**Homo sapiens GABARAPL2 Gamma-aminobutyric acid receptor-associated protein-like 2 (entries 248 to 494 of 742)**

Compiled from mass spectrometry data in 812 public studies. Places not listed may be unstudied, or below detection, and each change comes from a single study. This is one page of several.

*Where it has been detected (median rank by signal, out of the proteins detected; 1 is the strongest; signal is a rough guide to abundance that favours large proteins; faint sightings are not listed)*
mitral valve; no. 1800 of 3000 (1 study)
TIG-3 cells; no. 2600 of 6700 (1 study)
NT2-D1 cells; no. 2200 of 4800 (1 study)
temporal artery; no. 2100 of 4200 (1 study)
RC-K8 cells; no. 2900 of 7800 (1 study)
OV231 cells; no. 2800 of 7200 (1 study)
glioma stem cells; no. 3000 of 8500 (2 studies, 2600 to 3400)
HUVEC; no. 2800 of 7500 (4 studies, 2400 to 3600)
T2 cells; no. 2200 of 4700 (1 study)
A549-hACE2 cells; no. 2700 of 6700 (1 study)
trophoblast stem cells; no. 2400 of 5200 (2 studies, 1900 to 2800)
liver endothelial cells; no. 3000 of 8400 (1 study)
endothelial colony forming cells; no. 3000 of 8300 (1 study)
MIA PaCa-2 cells; no. 2600 of 6100 (8 studies, middle half 2200 to 2900)
pancreatic stroma; no. 2400 of 5300 (1 study)
adrenal gland; no. 2800 of 6900 (2 studies, 1600 to 3900)
skin organoid epidermis; no. 2800 of 7100 (1 study)
A-498 cells; no. 1900 of 3300 (1 study)
GP2d cells; no. 2600 of 6200 (1 study)
WM239A cells; no. 2800 of 7200 (1 study)
lung endothelial cells; no. 3100 of 8500 (1 study)
OCI-AML3 cells; no. 2400 of 5100 (2 studies, 1600 to 3200)
HEL cells; no. 2500 of 5500 (1 study)
colorectal tumor; no. 3400 of 10000 (1 study)
HT-29 cells; no. 2900 of 7500 (5 studies, 2300 to 4800)
Caki-1 cells; no. 2000 of 3400 (1 study)
neuroepithelial stem cells; no. 1900 of 3200 (1 study)
proximal tubular epithelial cells; no. 2700 of 6400 (1 study)
osteosarcoma cells; no. 2900 of 7100 (1 study)
breast tumor; no. 2800 of 6700 (1 study)
skin; no. 2000 of 3400 (3 studies, 1800 to 3200)
THP-1 cells; no. 2600 of 5900 (10 studies, middle half 1900 to 2900)
coronary artery endothelial cells; no. 2400 of 4800 (2 studies, 2000 to 2800)
NB4 cells; no. 2600 of 6000 (1 study)
bronchial epithelial cells (Homo sapiens with Severe acute respiratory syndrome coronavirus 2); no. 2500 of 5400 (1 study)
Hs 578T cells; no. 2500 of 5500 (1 study)
Calu-3 cells (Homo sapiens with Severe acute respiratory syndrome coronavirus 2); no. 3000 of 7400 (3 studies, 2700 to 3700)
HCT-15 cells; no. 2600 of 5900 (2 studies, 2000 to 3300)
stem cell-derived cardiomyocyte aggregates; no. 2200 of 4000 (1 study)
MDA-MB-231 cells; no. 2600 of 5700 (13 studies, middle half 2000 to 3100)
retinal pigment epithelium; no. 2900 of 7100 (1 study)
bone marrow mesenchymal stromal cells; no. 2700 of 5800 (1 study)
MM6 cells; no. 2700 of 5900 (1 study)
bronchial epithelial cells (Homo sapiens with Severe acute respiratory syndrome-related coronavirus); no. 2600 of 5400 (1 study)
OVCAR-8 cells; no. 2800 of 6300 (2 studies, 1700 to 3900)
SW480 cells; no. 2900 of 6900 (7 studies, 520 to 3700)
left atrium; no. 2600 of 5300 (1 study)
left ventricle; no. 2700 of 6100 (2 studies, 2700 to 2800)
A375 cells; no. 2700 of 6000 (12 studies, middle half 2200 to 3000)
monocytes; no. 1900 of 3000 (1 study)
umbilical vein endothelial cells; no. 2800 of 6200 (2 studies, 2600 to 2900)
iPSC-derived neural cells; no. 3200 of 8300 (1 study)
melanoma; no. 3000 of 7300 (3 studies, 1500 to 4500)
WaGa cells (Homo sapiens with Merkel cell polyomavirus); no. 2300 of 4200 (1 study)
SW480 and SW620 cells; no. 2100 of 3700 (1 study)
occipital artery; no. 2300 of 4200 (1 study)
lung; no. 3500 of 9800 (2 studies, 3200 to 3900)
blood neutrophils; no. 2200 of 4000 (5 studies, 1600 to 2700)
colon submucosa/wall; no. 2000 of 3000 (1 study)
HMEC-1 cells; no. 2100 of 3300 (1 study)
liver sinusoidal endothelial cells; no. 3000 of 6800 (1 study)
Mono-Mac-6 cells; no. 2800 of 6000 (1 study)
transplanted colon organoids; no. 3000 of 6700 (1 study)
HCT116 cells; no. 2800 of 6000 (19 studies, middle half 2300 to 3000)
NALM-6 cells; no. 3300 of 8100 (1 study)
JJN-3 cells; no. 3300 of 8400 (1 study)
right atrial appendage; no. 2300 of 3900 (1 study)
brain microvascular endothelial cells; no. 2700 of 5300 (3 studies, 2100 to 2800)
NCI-H1568 cells; no. 3100 of 7200 (1 study)
LPS141 cells; no. 3000 of 6600 (1 study)
iPSC-derived cardiomyocytes; no. 2900 of 6100 (4 studies, 1600 to 4200)
midbrain organoids; no. 2900 of 6300 (1 study)
esophagus; no. 2900 of 6000 (1 study)
MM.1S cells; no. 3100 of 6800 (5 studies, 1900 to 4000)
fibroblasts (Homo sapiens with human cytomegalovirus); no. 3000 of 6600 (1 study)
HFFF-TERT fibroblasts (Homo sapiens with Vaccinia virus); no. 3100 of 6900 (2 studies, 2000 to 4300)
A431/CCKBR cells; no. 2200 of 3500 (1 study)
Flp-In T-REx 293 cells; no. 3400 of 8300 (1 study)
HPNE cells; no. 2600 of 4900 (1 study)
RS4;11 cells; no. 2900 of 5800 (1 study)
pleura; no. 2800 of 5500 (1 study)
diffuse intrinsic pontine glioma cells; no. 2200 of 3300 (1 study)
1BR3-hTERT cells; no. 3200 of 7400 (1 study)
kidney cortex; no. 3000 of 6200 (1 study)
TEX cells; no. 3100 of 6800 (1 study)
head and neck squamous cell carcinoma tumor; no. 3600 of 9200 (1 study)
KG-1a cells; no. 2900 of 6000 (1 study)
mobilized peripheral blood CD34+ cells; no. 3500 of 8300 (1 study)
pluripotent stem cells; no. 2900 of 5600 (1 study)
glioblastoma tumor; no. 2100 of 3100 (1 study)
HepG2 cells; no. 3300 of 7400 (12 studies, middle half 2400 to 3700)
HT-1080 cells; no. 3100 of 6600 (4 studies, 2100 to 4400)
breast; no. 3300 of 7300 (1 study)
exocrine pancreas parenchyma; no. 2900 of 5900 (1 study)
HPAF-II cells; no. 2700 of 4900 (1 study)
A673 cells; no. 3000 of 5900 (2 studies, 2300 to 3600)
ML-2 cells; no. 2900 of 5800 (1 study)
T24 cells; no. 3400 of 7700 (2 studies, 3000 to 3800)
PeTa cells; no. 2400 of 3700 (1 study)
trophectoderm-like cells; no. 3600 of 8600 (1 study)
colon organoids; no. 3400 of 7500 (1 study)
bone marrow mesenchymal stem cells; no. 3300 of 7100 (1 study)
fibroblasts; no. 3300 of 7200 (2 studies, 2500 to 4200)
foreskin fibroblasts; no. 3300 of 7200 (1 study)
cholangiocytes; no. 3400 of 7500 (1 study)
BeWo b30 cells; no. 2500 of 4000 (1 study)
Calu-3 cells; no. 3400 of 7400 (2 studies, 3200 to 3600)
ES-2 cells; no. 2700 of 4800 (1 study)
HEK293A cells; no. 2600 of 4400 (1 study)
iPSC-derived cardiac cells; no. 3300 of 6800 (1 study)
MKL-1 cells (Homo sapiens with Merkel cell polyomavirus); no. 2500 of 3900 (1 study)
Burkitt lymphoma tumor; no. 2800 of 4900 (1 study)
RPE1 cells; no. 2600 of 4300 (2 studies, 2000 to 3300)
ovarian tumor; no. 3600 of 8100 (2 studies, 2800 to 4400)
iPSC-derived myoblasts; no. 3000 of 5700 (1 study)
medulloblastoma; no. 3500 of 7700 (2 studies, 3400 to 3700)
Caco-2 cells (Homo sapiens with Severe acute respiratory syndrome coronavirus 2); no. 3200 of 6300 (2 studies, 2800 to 3600)
colorectal cancer organoids; no. 3200 of 6300 (2 studies, 2300 to 4100)
AGS cells; no. 3300 of 6500 (2 studies, 3200 to 3300)
pancreatic tumor; no. 3700 of 8200 (2 studies, 3300 to 4100)
medulloblastoma tumor; no. 3700 of 8300 (1 study)
pancreatic neuroendocrine neoplasm; no. 3400 of 7000 (1 study)
SeAx cells; no. 2400 of 3500 (1 study)
sperm; no. 3400 of 6800 (2 studies, 2500 to 4300)
Kasumi-1 cells; no. 3200 of 5900 (1 study)
143B cells; no. 2800 of 4500 (1 study)
OCI-AML5 cells; no. 3200 of 5900 (1 study)
Caco-2 cells; no. 3400 of 6800 (3 studies, 2800 to 3800)
N/TERT-1 keratinocytes; no. 3500 of 6900 (1 study)
CA1 region of hippocampus; no. 3100 of 5300 (1 study)
NCI-H2030 cells; no. 3300 of 6200 (1 study)
HFFF-TERT fibroblasts; no. 3500 of 6900 (2 studies, 2200 to 4800)
U1 cells (Homo sapiens with Human immunodeficiency virus 1); no. 3400 of 6400 (1 study)
CD4+ CAR-T cells; no. 3000 of 5100 (1 study)
CD4+ T cells; no. 3700 of 7700 (2 studies, 2800 to 4700)
CHME3 cells; no. 2600 of 3800 (1 study)
HUVEC-CS cells; no. 3300 of 5900 (1 study)
U251 cells; no. 3500 of 6600 (2 studies, 3300 to 3700)
iPSC-derived astrocytes; no. 3400 of 6100 (2 studies, 3300 to 3400)
gastric cancer cell lines; no. 3700 of 7500 (1 study)
PLB-985 cells; no. 3300 of 5900 (1 study)
SK-MEL-239 cells; no. 3000 of 4700 (1 study)
keratinocytes; no. 2800 of 4100 (2 studies, 2200 to 3400)
cancer cell lines; no. 3600 of 6900 (2 studies, 2300 to 4800)
SW1990 cells; no. 3600 of 7000 (1 study)
GSC456 glioblastoma stem cells; no. 3600 of 7000 (1 study)
cardiac organoids; no. 3500 of 6600 (1 study)
CD8+ CAR-T cells; no. 3500 of 6400 (1 study)
BT-474 cells; no. 3300 of 5600 (3 studies, 3000 to 3500)
cultured cancer cells; no. 4000 of 8300 (1 study)
KG-1 cells; no. 3400 of 6000 (1 study)
RPTEC/TERT1 cells; no. 2800 of 4000 (1 study)
B cells; no. 3000 of 4900 (2 studies, 1600 to 4500)
pancreatic cancer cells; no. 3700 of 7000 (2 studies, 3400 to 3900)
endothelial cells; no. 2900 of 4300 (1 study)
bronchial epithelial cells; no. 3300 of 5500 (1 study)
RD cells; no. 3900 of 7700 (2 studies, 3000 to 4800)
MUTZ-3 cells; no. 2900 of 4200 (1 study)
A549 cells; no. 3700 of 7100 (14 studies, middle half 2900 to 4400)
acute myeloid leukemia cells; no. 2900 of 4300 (1 study)
liver; no. 3900 of 7500 (2 studies, 3600 to 4100)
K029A cells; no. 3500 of 6300 (1 study)
placenta barrier model; no. 3800 of 7000 (1 study)
SK-BR-3 cells; no. 3400 of 5600 (1 study)
iPSC-derived retinal pigment epithelium; no. 3900 of 7600 (1 study)
astrocytes; no. 3100 of 4800 (2 studies, 2700 to 3500)
Panc 10.05 cells; no. 3400 of 5500 (1 study)
LS1034 cells; no. 4000 of 7900 (1 study)
HFF-1 cells (Homo sapiens with Human betaherpesvirus 5); no. 3200 of 5100 (1 study)
SK-OV-3 cells; no. 3200 of 4900 (1 study)
MFM223 and MDA-MB-231 cells; no. 3800 of 6900 (1 study)
PEO1 cells; no. 3600 of 6300 (1 study)
cancer-associated fibroblasts; no. 3700 of 6700 (2 studies, 2800 to 4700)
choroid plexus organoids; no. 3600 of 6300 (1 study)
UM-UC-3 cells; no. 3300 of 5200 (1 study)
colon mucosa; no. 3200 of 4900 (1 study)
vertebra bone marrow; no. 3400 of 5400 (1 study)
PANC-1 cells; no. 4100 of 7800 (3 studies, 3600 to 5400)
MOLM-13 cells; no. 3500 of 5800 (3 studies, 770 to 4800)
colon; no. 3200 of 4800 (3 studies, 2000 to 3500)
HPAC cells; no. 3600 of 6100 (1 study)
HFF-1 cells; no. 3400 of 5400 (3 studies, 2700 to 4100)
THP-1 cells (Homo sapiens with Semliki Forest virus); no. 3300 of 4900 (1 study)
HaCaT cells (Homo sapiens with Human alphaherpesvirus 1); no. 3500 of 5800 (1 study)
NIH:OVCAR-3 cells; no. 3300 of 4900 (1 study)
HFFF2 cells; no. 3800 of 6700 (1 study)
jejunal enterocytes; no. 3700 of 6200 (1 study)
hTERT RPE-1 cells; no. 4100 of 7800 (2 studies, 3400 to 4900)
Huh7 cells (Homo sapiens with MERS coronavirus); no. 3900 of 6900 (1 study)
thoracic aorta; no. 3900 of 6800 (1 study)
DLD-1 cells; no. 4500 of 8900 (3 studies, 2400 to 5400)
BJ-5ta cells; no. 3800 of 6400 (1 study)
Capan-2 cells; no. 3300 of 4900 (1 study)
lentoid bodies; no. 4400 of 8700 (1 study)
N/TERT keratinocytes; no. 3300 of 4700 (1 study)
pancreatic islets; no. 4000 of 6900 (1 study)
SKOV3-IP1 cells; no. 3800 of 6300 (1 study)
SK-MEL-28 cells; no. 5000 of 11000 (1 study)
MD55A3 cells; no. 4200 of 7700 (1 study)
primary hepatocytes; no. 3600 of 5400 (2 studies, 3300 to 3900)
kidney tubular epithelial cells; no. 4700 of 9200 (1 study)
astrocytes (Homo sapiens with Human immunodeficiency virus 1 with Severe acute respiratory syndrome coronavirus 2); no. 3700 of 5600 (1 study)
cultured breast cell line; no. 4100 of 6900 (1 study)
craniopharyngioma; no. 3600 of 5300 (1 study)
A549 cells (Homo sapiens with Influenza A virus); no. 4200 of 7100 (4 studies, 2500 to 5100)
LX-2 cells; no. 4300 of 7300 (2 studies, 3800 to 4700)
astrocytes (Homo sapiens with Severe acute respiratory syndrome coronavirus 2); no. 3700 of 5600 (1 study)
intestinal organoid monolayers (Homo sapiens with microbial community); no. 4000 of 6300 (1 study)
kidney tubulointerstitium; no. 4100 of 6800 (1 study)
SU.86.86 cells; no. 4500 of 7900 (1 study)
fibroblasts (Homo sapiens with Human betaherpesvirus 5); no. 4200 of 6900 (1 study)
embryoid bodies; no. 4300 of 7200 (1 study)
peripheral blood leukemia cells; no. 3900 of 5700 (2 studies, 3700 to 4000)
A549 cells (Homo sapiens with Simian adenovirus Y25 with Severe acute respiratory syndrome coronavirus 2); no. 4100 of 6400 (1 study)
VL-17A cells; no. 4100 of 6100 (1 study)
mesenchymal stem cells; no. 4300 of 6800 (3 studies, 2300 to 4300)
HaCaT cells; no. 4600 of 7700 (2 studies, 3200 to 5900)
luminal progenitor cells; no. 4000 of 5800 (1 study)
giant cell tumor of bone cells; no. 4400 of 7000 (1 study)
ARPE-19 cells; no. 4800 of 8300 (1 study)
SK-MEL-2 cells; no. 4300 of 6600 (1 study)
ovarian clear cell carcinoma cells; no. 4200 of 6100 (1 study)
jejunal mucosa; no. 4400 of 6400 (1 study)
organotypic epidermis; no. 4500 of 6700 (1 study)
mesangial cells; no. 4600 of 6800 (1 study)
SEM cells; no. 5000 of 8100 (1 study)
NCI-H929 cells; no. 5200 of 8500 (1 study)
KYSE-270 cells; no. 5200 of 8300 (1 study)
liver metastasis; no. 4900 of 7000 (1 study)
HFFF-TERT fibroblasts (Homo sapiens with Human betaherpesvirus 5); no. 5200 of 7800 (1 study)
PSN1 cells; no. 6100 of 8900 (1 study)
LS180 cells; no. 6700 of 11000 (1 study)

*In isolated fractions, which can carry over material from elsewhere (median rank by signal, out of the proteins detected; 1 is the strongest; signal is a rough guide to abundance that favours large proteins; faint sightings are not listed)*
A549 cells, late endosomes (Homo sapiens with Influenza A virus); no. 100 of 7200 (1 study)
A549 cells, early endosomes (Homo sapiens with Influenza A virus); no. 210 of 7400 (1 study)
NB-EBC1 cells, plasma membrane; no. 340 of 5000 (1 study)
SW480 cells, culture medium; no. 480 of 5100 (1 study)
hippocampus, RIPA buffer extract; no. 490 of 4200 (1 study)
red blood cells, membranes; no. 280 of 1100 (1 study)
neuroblastoma xenograft, plasma membrane; no. 570 of 4400 (1 study)
HEK293 cells, culture medium; no. 440 of 2500 (1 study)
IMR-90 cells, soluble fraction; no. 780 of 7100 (1 study)
ARPE-19 cells, late endosomes; no. 460 of 2400 (1 study)
HEK293F cells, cytosol; no. 510 of 2900 (1 study)
NBL-S cells, plasma membrane; no. 680 of 4800 (1 study)
ASC52telo cells, extracellular vesicles; no. 600 of 3700 (1 study)
WI-26 fibroblasts, culture medium; no. 450 of 2000 (1 study)
hippocampus, lysis buffer extract; no. 670 of 4300 (1 study)